**Candida albicans GTP-binding protein (DRG1) [Q5A779]**

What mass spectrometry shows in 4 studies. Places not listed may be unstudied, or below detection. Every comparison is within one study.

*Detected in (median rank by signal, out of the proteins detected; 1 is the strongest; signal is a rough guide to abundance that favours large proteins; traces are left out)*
* cultured cells: no. 430 of 3800 (2 studies, 420 to 430)
* bone marrow-derived macrophages (Mus musculus with Candida albicans): no. 2600 of 9300 (1 study)

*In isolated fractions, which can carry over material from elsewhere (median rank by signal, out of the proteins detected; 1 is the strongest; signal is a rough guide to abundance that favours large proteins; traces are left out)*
* cultured cells, mitochondria: no. 580 of 2000 (1 study)